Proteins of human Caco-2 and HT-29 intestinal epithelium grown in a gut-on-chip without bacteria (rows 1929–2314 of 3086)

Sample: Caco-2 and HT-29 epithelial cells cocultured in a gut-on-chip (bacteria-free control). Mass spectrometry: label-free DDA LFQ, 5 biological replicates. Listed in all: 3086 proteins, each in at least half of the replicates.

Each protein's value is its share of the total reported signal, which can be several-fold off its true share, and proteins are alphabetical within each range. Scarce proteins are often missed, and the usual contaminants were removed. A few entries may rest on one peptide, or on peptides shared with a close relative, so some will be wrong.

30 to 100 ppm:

| symbol | name |
| --- | --- |
| AACS | Acetoacetyl-CoA synthetase |
| AAMP | Angio-associated migratory cell protein |
| AARSD1 | Alanyl-tRNA editing protein Aarsd1 |
| AATF | Protein AATF |
| ABCF3 | ATP-binding cassette sub-family F member 3 |
| ABHD16A | Phosphatidylserine lipase ABHD16A |
| ACADS | Short-chain specific acyl-CoA dehydrogenase, mitochondrial |
| ACAP2 | Arf-GAP with coiled-coil, ANK repeat and PH domain-containing protein 2 |
| ACP2 | Lysosomal acid phosphatase |
| ACSL1 | Long-chain-fatty-acid--CoA ligase 1 |
| ACTR1B | Beta-centractin |
| AHCTF1 | Protein ELYS |
| AKAP8L | A-kinase anchor protein 8-like |
| AKR1B1 | Aldo-keto reductase family 1 member B1 |
| AKR1D1 | Aldo-keto reductase family 1 member D1 |
| AKR7A3 | Aldo-keto reductase family 7 member A3 |
| ALDH4A1 | Delta-1-pyrroline-5-carboxylate dehydrogenase, mitochondrial |
| ALDH9A1 | 4-trimethylaminobutyraldehyde dehydrogenase |
| ANO6 | Anoctamin-6 |
| AP3S1 | AP-3 complex subunit sigma-1 |
| ARFIP2 | Arfaptin-2 |
| ARHGAP17 | Rho GTPase-activating protein 17 |
| ARHGAP18 | Rho GTPase-activating protein 18 |
| ARHGEF16 | Rho guanine nucleotide exchange factor 16 |
| ARRB1 | Beta-arrestin-1 |
| ATG3 | Ubiquitin-like-conjugating enzyme ATG3 |
| ATP5F1D | ATP synthase F(1) complex subunit delta, mitochondrial |
| ATP5MK | ATP synthase F(0) complex subunit k, mitochondrial |
| ATP6V0D1 | V-type proton ATPase subunit d 1 |
| ATP6V1C1 | V-type proton ATPase subunit C 1 |
| ATP6V1H | V-type proton ATPase subunit H |
| AURKA | Aurora kinase A |
| BAIAP2 | BAR/IMD domain-containing adapter protein 2 |
| BCKDHA | 2-oxoisovalerate dehydrogenase subunit alpha, mitochondrial |
| BPNT1 | 3'(2'),5'-bisphosphate nucleotidase 1 |
| BRI3BP | BRI3-binding protein |
| BROX | BRO1 domain-containing protein BROX |
| BYSL | Bystin |
| CALB2 | Calretinin |
| CAMK2G | Calcium/calmodulin-dependent protein kinase type II subunit gamma |
| CARMIL1 | F-actin-uncapping protein LRRC16A |
| CCDC51 | Mitochondrial potassium channel |
| CCDC86 | Coiled-coil domain-containing protein 86 |
| CCS | Copper chaperone for superoxide dismutase |
| CD2BP2 | CD2 antigen cytoplasmic tail-binding protein 2 |
| CDK5 | Cyclin-dependent kinase 5 |
| CDK5RAP3 | CDK5 regulatory subunit-associated protein 3 |
| CDK6 | Cyclin-dependent kinase 6 |
| CELF1 | CUGBP Elav-like family member 1 |
| CFL2 | Cofilin-2 |
| CHCHD3 | MICOS complex subunit MIC19 |
| CHD1 | Chromodomain-helicase-DNA-binding protein 1 |
| CHMP4A | Charged multivesicular body protein 4a |
| CHST13 | Carbohydrate sulfotransferase 13 |
| CHTOP | Chromatin target of PRMT1 protein |
| CIAPIN1 | Anamorsin |
| CKMT1A | Creatine kinase U-type, mitochondrial |
| CKS1B | Cyclin-dependent kinases regulatory subunit 1 |
| COL18A1 | Collagen alpha-1(XVIII) chain |
| COPG2 | Coatomer subunit gamma-2 |
| COPS8 | COP9 signalosome complex subunit 8 |
| CPSF2 | Cleavage and polyadenylation specificity factor subunit 2 |
| CPSF3 | Cleavage and polyadenylation specificity factor subunit 3 |
| CRABP1 | Cellular retinoic acid-binding protein 1 |
| CRAT | Carnitine O-acetyltransferase |
| CRIP2 | Cysteine-rich protein 2 |
| CRNKL1 | Crooked neck-like protein 1 |
| CST3 | Cystatin-C |
| CTPS2 | CTP synthase 2 |
| CUL4B | Cullin-4B |
| CWC27 | Spliceosome-associated protein CWC27 homolog |
| CWF19L1 | CWF19-like protein 1 |
| DCAF13 | DDB1- and CUL4-associated factor 13 |
| DCAF7 | DDB1- and CUL4-associated factor 7 |
| DCTPP1 | dCTP pyrophosphatase 1 |
| DCUN1D1 | DCN1-like protein 1 |
| DCUN1D5 | DCN1-like protein 5 |
| DDRGK1 | DDRGK domain-containing protein 1 |
| DDX19B | ATP-dependent RNA helicase DDX19B |
| DDX50 | ATP-dependent RNA helicase DDX50 |
| DHRS11 | Dehydrogenase/reductase SDR family member 11 |
| DHRS7B | Dehydrogenase/reductase SDR family member 7B |
| DHX36 | ATP-dependent DNA/RNA helicase DHX36 |
| DIABLO | Diablo IAP-binding mitochondrial protein |
| DIDO1 | Death-inducer obliterator 1 |
| DNAJC11 | DnaJ homolog subfamily C member 11 |
| DNMT1 | DNA (cytosine-5)-methyltransferase 1 |
| DNMT3A | DNA (cytosine-5)-methyltransferase 3A |
| DYNLT1 | Dynein light chain Tctex-type 1 |
| EBNA1BP2 | Probable rRNA-processing protein EBP2 |
| ECI2 | Enoyl-CoA delta isomerase 2 |
| EEF1A2 | Elongation factor 1-alpha 2 |
| EIF1AX | Eukaryotic translation initiation factor 1A, X-chromosomal |
| EIF4B | Eukaryotic translation initiation factor 4B |
| ERBIN | Erbin |
| ESRP1 | Epithelial splicing regulatory protein 1 |
| FAH | Fumarylacetoacetase |
| FAM3C | Protein FAM3C |
| FAM83H | Protein FAM83H |
| FAM98A | Protein FAM98A |
| FKBP10 | Peptidyl-prolyl cis-trans isomerase FKBP10 |
| FMOD | Fibromodulin |
| FN3K | Fructosamine-3-kinase |
| GALK2 | N-acetylgalactosamine kinase |
| GALNT3 | Polypeptide N-acetylgalactosaminyltransferase 3 |
| GET3 | ATPase GET3 |
| GHITM | Growth hormone-inducible transmembrane protein |
| GIGYF2 | GRB10-interacting GYF protein 2 |
| GIPC1 | PDZ domain-containing protein GIPC1 |
| GLYR1 | Cytokine-like nuclear factor N-PAC |
| GOLGB1 | Golgin subfamily B member 1 |
| GOSR1 | Golgi SNAP receptor complex member 1 |
| GPKOW | G-patch domain and KOW motifs-containing protein |
| GPT2 | Alanine aminotransferase 2 |
| GTF2F2 | General transcription factor IIF subunit 2 |
| GTF3C4 | General transcription factor 3C polypeptide 4 |
| GTF3C5 | General transcription factor 3C polypeptide 5 |
| GYS1 | Glycogen [starch] synthase, muscle |
| H3C15 | Histone H3.2 |
| HBS1L | HBS1-like protein |
| HEBP2 | Heme-binding protein 2 |
| HGS | Hepatocyte growth factor-regulated tyrosine kinase substrate |
| HLTF | Helicase-like transcription factor |
| HNF4A | Hepatocyte nuclear factor 4-alpha |
| HNRNPLL | Heterogeneous nuclear ribonucleoprotein L-like |
| HPCAL1 | Hippocalcin-like protein 1 |
| HTRA2 | Serine protease HTRA2, mitochondrial |
| IDH3G | Isocitrate dehydrogenase [NAD] subunit gamma, mitochondrial |
| IFT25 | Intraflagellar transport protein 25 homolog |
| IGF2R | Cation-independent mannose-6-phosphate receptor |
| IMP3 | U3 small nucleolar ribonucleoprotein protein IMP3 |
| IPO11 | Importin-11 |
| IREB2 | Iron-responsive element-binding protein 2 |
| ISG15 | Ubiquitin-like protein ISG15 |
| KIF11 | Kinesin-like protein KIF11 |
| KIF23 | Kinesin-like protein KIF23 |
| KIF2A | Kinesin-like protein KIF2A |
| KLC1 | Kinesin light chain 1 |
| LARP4B | La-related protein 4B |
| LARS2 | Leucine--tRNA ligase, mitochondrial |
| LAS1L | Ribosomal biogenesis protein LAS1L |
| LCLAT1 | Lysocardiolipin acyltransferase 1 |
| LEMD3 | Inner nuclear membrane protein Man1 |
| LLGL1 | Lethal(2) giant larvae protein homolog 1 |
| LMO7 | LIM domain only protein 7 |
| LRP1 | Prolow-density lipoprotein receptor-related protein 1 |
| LRPAP1 | Alpha-2-macroglobulin receptor-associated protein |
| LRRC1 | Leucine-rich repeat-containing protein 1 |
| LSM14A | Protein LSM14 homolog A |
| LUC7L3 | Luc7-like protein 3 |
| LY75 | Lymphocyte antigen 75 |
| LYZ | Lysozyme C |
| MACROD1 | ADP-ribose glycohydrolase MACROD1 |
| MAGED2 | Melanoma-associated antigen D2 |
| MAPK13 | Mitogen-activated protein kinase 13 |
| MAT1A | S-adenosylmethionine synthase isoform type-1 |
| MBOAT7 | Membrane-bound acylglycerophosphatidylinositol O-acyltransferase MBOAT7 |
| MCAT | Malonyl-CoA-acyl carrier protein transacylase, mitochondrial |
| MCCC1 | Methylcrotonoyl-CoA carboxylase subunit alpha, mitochondrial |
| MDC1 | Mediator of DNA damage checkpoint protein 1 |
| ME2 | NAD-dependent malic enzyme, mitochondrial |
| MESD | LRP chaperone MESD |
| METAP1 | Methionine aminopeptidase 1 |
| MFAP1 | Microfibrillar-associated protein 1 |
| MGMT | Methylated-DNA--protein-cysteine methyltransferase |
| MISP | Mitotic interactor and substrate of PLK1 |
| MORF4L1 | Mortality factor 4-like protein 1 |
| MOV10 | Helicase MOV-10 |
| MPC2 | Mitochondrial pyruvate carrier 2 |
| MPRIP | Myosin phosphatase Rho-interacting protein |
| MRPL11 | Large ribosomal subunit protein uL11m |
| MRPL15 | Large ribosomal subunit protein uL15m |
| MRPL22 | Large ribosomal subunit protein uL22m |
| MRPL24 | Large ribosomal subunit protein uL24m |
| MRPL28 | Large ribosomal subunit protein bL28m |
| MRPL48 | Large ribosomal subunit protein mL48 |
| MRPL49 | Large ribosomal subunit protein mL49 |
| MRPL50 | Large ribosomal subunit protein mL50 |
| MRPS2 | Small ribosomal subunit protein uS2m |
| MRPS23 | Small ribosomal subunit protein mS23 |
| MRPS34 | Small ribosomal subunit protein mS34 |
| MRPS5 | Small ribosomal subunit protein uS5m |
| MTCH1 | Mitochondrial carrier homolog 1 |
| MTPAP | Poly(A) RNA polymerase, mitochondrial |
| MTX1 | Metaxin-1 |
| MTX2 | Metaxin-2 |
| MUC5AC | Mucin-5AC |
| MVK | Mevalonate kinase |
| MYADM | Myeloid-associated differentiation marker |
| MYO1A | Unconventional myosin-Ia |
| MYO1E | Unconventional myosin-Ie |
| NAPG | Gamma-soluble NSF attachment protein |
| NCEH1 | Neutral cholesterol ester hydrolase 1 |
| NCSTN | Nicastrin |
| NDUFA13 | NADH dehydrogenase [ubiquinone] 1 alpha subcomplex subunit 13 |
| NDUFA8 | NADH dehydrogenase [ubiquinone] 1 alpha subcomplex subunit 8 |
| NDUFB9 | NADH dehydrogenase [ubiquinone] 1 beta subcomplex subunit 9 |
| NDUFS4 | NADH dehydrogenase [ubiquinone] iron-sulfur protein 4, mitochondrial |
| NELFB | Negative elongation factor B |
| NFS1 | Cysteine desulfurase |
| NHLRC2 | NHL repeat-containing protein 2 |
| NIF3L1 | NIF3-like protein 1 |
| NIP7 | 60S ribosome subunit biogenesis protein NIP7 homolog |
| NLRP2 | NACHT, LRR and PYD domains-containing protein 2 |
| NOC3L | Nucleolar complex protein 3 homolog |
| NOL11 | Nucleolar protein 11 |
| NOL6 | Nucleolar protein 6 |
| NOL9 | Polynucleotide 5'-hydroxyl-kinase NOL9 |
| NOP14 | Nucleolar protein 14 |
| NQO2 | Ribosyldihydronicotinamide dehydrogenase [quinone] |
| NRDC | Nardilysin |
| NUBP2 | Cytosolic Fe-S cluster assembly factor NUBP2 |
| NUDCD1 | NudC domain-containing protein 1 |
| NUDCD2 | NudC domain-containing protein 2 |
| NUDT1 | Oxidized purine nucleoside triphosphate hydrolase |
| NUFIP2 | FMR1-interacting protein NUFIP2 |
| NUP35 | Nucleoporin NUP35 |
| NUP37 | Nucleoporin Nup37 |
| NUP58 | Nucleoporin p58/p45 |
| NXN | Nucleoredoxin |
| OCIAD1 | OCIA domain-containing protein 1 |
| OGA | Protein O-GlcNAcase |
| OSBPL8 | Oxysterol-binding protein-related protein 8 |
| P4HA2 | Prolyl 4-hydroxylase subunit alpha-2 |
| PAF1 | RNA polymerase II-associated factor 1 homolog |
| PAIP1 | Polyadenylate-binding protein-interacting protein 1 |
| PAK4 | Serine/threonine-protein kinase PAK 4 |
| PALS2 | Protein PALS2 |
| PAM16 | Mitochondrial import inner membrane translocase subunit TIM16 |
| PARD6B | Partitioning defective 6 homolog beta |
| PARVA | Alpha-parvin |
| PCCB | Propionyl-CoA carboxylase beta chain, mitochondrial |
| PCID2 | PCI domain-containing protein 2 |
| PCIF1 | mRNA (2'-O-methyladenosine-N(6)-)-methyltransferase |
| PEA15 | Astrocytic phosphoprotein PEA-15 |
| PES1 | Pescadillo homolog |
| PFN2 | Profilin-2 |
| PHYH | Phytanoyl-CoA dioxygenase, peroxisomal |
| PI4K2A | Phosphatidylinositol 4-kinase type 2-alpha |
| PIGT | GPI-anchor transamidase component PIGT |
| PIGU | GPI-anchor transamidase component PIGU |
| PIK3C2A | Phosphatidylinositol 4-phosphate 3-kinase C2 domain-containing subunit alpha |
| PIP4K2C | Phosphatidylinositol 5-phosphate 4-kinase type-2 gamma |
| PIR | Pirin |
| PKN2 | Serine/threonine-protein kinase N2 |
| PM20D2 | Xaa-Arg dipeptidase |
| PMVK | Phosphomevalonate kinase |
| PNKP | Bifunctional polynucleotide phosphatase/kinase |
| POLR2E | DNA-directed RNA polymerases I, II, and III subunit RPABC1 |
| POU2F1 | POU domain, class 2, transcription factor 1 |
| PPAN | Suppressor of SWI4 1 homolog |
| PPAT | Amidophosphoribosyltransferase |
| PPCS | Phosphopantothenate--cysteine ligase |
| PPIE | Peptidyl-prolyl cis-trans isomerase E |
| PPP1CB | Serine/threonine-protein phosphatase PP1-beta catalytic subunit |
| PPP1R12A | Protein phosphatase 1 regulatory subunit 12A |
| PPP2R1B | Serine/threonine-protein phosphatase 2A 65 kDa regulatory subunit A beta isoform |
| PPP3CA | Protein phosphatase 3 catalytic subunit alpha |
| PPP4R3A | Serine/threonine-protein phosphatase 4 regulatory subunit 3A |
| PPP6C | Serine/threonine-protein phosphatase 6 catalytic subunit |
| PPWD1 | Peptidylprolyl isomerase domain and WD repeat-containing protein 1 |
| PRKAG1 | 5'-AMP-activated protein kinase subunit gamma-1 |
| PRKRA | Interferon-inducible double-stranded RNA-dependent protein kinase activator A |
| PRR15L | Proline-rich protein 15-like protein |
| PRSS23 | Serine protease 23 |
| PRTFDC1 | Phosphoribosyltransferase domain-containing protein 1 |
| PTDSS1 | Phosphatidylserine synthase 1 |
| PTK2 | Focal adhesion kinase 1 |
| PTRH2 | Peptidyl-tRNA hydrolase 2, mitochondrial |
| PWP1 | Periodic tryptophan protein 1 homolog |
| RAB11FIP1 | Rab11 family-interacting protein 1 |
| RAB13 | Ras-related protein Rab-13 |
| RAB21 | Ras-related protein Rab-21 |
| RAB4A | Ras-related protein Rab-4A |
| RAB8A | Ras-related protein Rab-8A |
| RAD23A | UV excision repair protein RAD23 homolog A |
| RBBP9 | Serine hydrolase RBBP9 |
| RBKS | Ribokinase |
| RBM17 | Splicing factor 45 |
| RCOR1 | REST corepressor 1 |
| RER1 | Protein RER1 |
| RFC2 | Replication factor C subunit 2 |
| RHOG | Rho-related GTP-binding protein RhoG |
| RIC8A | Chaperone Ric-8A |
| RIF1 | Telomere-associated protein RIF1 |
| RPL34 | Large ribosomal subunit protein eL34 |
| RPL7L1 | Ribosomal protein uL30-like |
| RSU1 | Ras suppressor protein 1 |
| SAP30BP | SAP30-binding protein |
| SCAMP2 | Secretory carrier-associated membrane protein 2 |
| SCRIB | Protein scribble homolog |
| SEC16A | Protein transport protein Sec16A |
| SEC24D | Protein transport protein Sec24D |
| SEC61A1 | Protein transport protein Sec61 subunit alpha isoform 1 |
| SEC61G | Protein transport protein Sec61 subunit gamma |
| SH3BGRL | Adapter SH3BGRL |
| SH3BGRL2 | SH3 domain-binding glutamic acid-rich-like protein 2 |
| SH3GLB2 | Endophilin-B2 |
| SHPK | Sedoheptulokinase |
| SIN3A | Paired amphipathic helix protein Sin3a |
| SKIC2 | Superkiller complex protein 2 |
| SLC25A20 | Mitochondrial carnitine/acylcarnitine carrier protein |
| SLC25A22 | Mitochondrial glutamate carrier 1 |
| SMARCB1 | SWI/SNF-related matrix-associated actin-dependent regulator of chromatin subfamily B member 1 |
| SMARCC1 | SWI/SNF complex subunit SMARCC1 |
| SMARCD2 | SWI/SNF-related matrix-associated actin-dependent regulator of chromatin subfamily D member 2 |
| SMARCE1 | SWI/SNF-related matrix-associated actin-dependent regulator of chromatin subfamily E member 1 |
| SNAP23 | Synaptosomal-associated protein 23 |
| SNAP29 | Synaptosomal-associated protein 29 |
| SNCG | Gamma-synuclein |
| SNU13 | NHP2-like protein 1 |
| SNX6 | Sorting nexin-6 |
| SOAT1 | Sterol O-acyltransferase 1 |
| SPATA20 | Spermatogenesis-associated protein 20 |
| SPCS1 | Signal peptidase complex subunit 1 |
| SPCS3 | Signal peptidase complex subunit 3 |
| SPRYD4 | SPRY domain-containing protein 4 |
| SPTLC1 | Serine palmitoyltransferase 1 |
| SPTLC2 | Serine palmitoyltransferase 2 |
| SQSTM1 | Sequestosome-1 |
| SRRM1 | Serine/arginine repetitive matrix protein 1 |
| SSH3 | Protein phosphatase Slingshot homolog 3 |
| SSR3 | Translocon-associated protein subunit gamma |
| STK24 | Serine/threonine-protein kinase 24 |
| STX7 | Syntaxin-7 |
| SYAP1 | Synapse-associated protein 1 |
| TAGLN | Transgelin |
| TBCD | Tubulin-specific chaperone D |
| TMED5 | Transmembrane emp24 domain-containing protein 5 |
| TMEM205 | Transmembrane protein 205 |
| TMEM214 | Transmembrane protein 214 |
| TMEM70 | Transmembrane protein 70, mitochondrial |
| TNS3 | Tensin-3 |
| TOM1 | Target of Myb1 membrane trafficking protein |
| TOMM20 | Mitochondrial import receptor subunit TOM20 homolog |
| TP53BP1 | TP53-binding protein 1 |
| TRA2A | Transformer-2 protein homolog alpha |
| TRAM1 | Translocating chain-associated membrane protein 1 |
| TRIM23 | E3 ubiquitin-protein ligase TRIM23 |
| TSG101 | Tumor susceptibility gene 101 protein |
| TTC9C | Tetratricopeptide repeat protein 9C |
| TUBB3 | Tubulin beta-3 chain |
| TUBGCP2 | Gamma-tubulin complex component 2 |
| TXN2 | Thioredoxin, mitochondrial |
| TXNRD2 | Thioredoxin reductase 2, mitochondrial |
| TYMS | Thymidylate synthase |
| UBA3 | NEDD8-activating enzyme E1 catalytic subunit |
| UBA5 | Ubiquitin-like modifier-activating enzyme 5 |
| UBAC2 | Ubiquitin-associated domain-containing protein 2 |
| UBE3A | Ubiquitin-protein ligase E3A |
| UBQLN4 | Ubiquilin-4 |
| UCK2 | Uridine-cytidine kinase 2 |
| UFM1 | Ubiquitin-fold modifier 1 |
| UGT1A10 | UDP-glucuronosyltransferase 1A10 |
| UROD | Uroporphyrinogen decarboxylase |
| UTP18 | U3 small nucleolar RNA-associated protein 18 homolog |
| UTRN | Utrophin |
| VAV2 | Guanine nucleotide exchange factor VAV2 |
| VPS36 | Vacuolar protein-sorting-associated protein 36 |
| VRK1 | Serine/threonine-protein kinase VRK1 |
| VWA8 | von Willebrand factor A domain-containing protein 8 |
| WASHC2A | WASH complex subunit 2A |
| WASL | Actin nucleation-promoting factor WASL |
| WDR43 | WD repeat-containing protein 43 |
| WDR46 | WD repeat-containing protein 46 |
| WDR55 | WD repeat-containing protein 55 |
| WDR82 | WD repeat-containing protein 82 |
| XAB2 | Pre-mRNA-splicing factor SYF1 |
| YME1L1 | ATP-dependent zinc metalloprotease YME1L1 |
| ZC3H18 | Zinc finger CCCH domain-containing protein 18 |
| ZMYND8 | MYND-type zinc finger-containing chromatin reader ZMYND8 |
| ZNF326 | DBIRD complex subunit ZNF326 |
| ZNF622 | Cytoplasmic 60S subunit biogenesis factor ZNF622 |

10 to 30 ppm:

| symbol | name |
| --- | --- |
| ATP6V1F | V-type proton ATPase subunit F |
| BAIAP2L1 | BAR/IMD domain-containing adapter protein 2-like 1 |
| CORO2A | Coronin-2A |
| DHODH | Dihydroorotate dehydrogenase (quinone), mitochondrial |
| DHX16 | Pre-mRNA-splicing factor ATP-dependent RNA helicase DHX16 |
| HDGFL2 | Hepatoma-derived growth factor-related protein 2 |
| HGD | Homogentisate 1,2-dioxygenase |
| HYPK | Huntingtin-interacting protein K |
| NCOA5 | Nuclear receptor coactivator 5 |
| PLEKHA5 | Pleckstrin homology domain-containing family A member 5 |
| RNF40 | E3 ubiquitin-protein ligase BRE1B |
| RRP15 | RRP15-like protein |
| YBX3 | Y-box-binding protein 3 |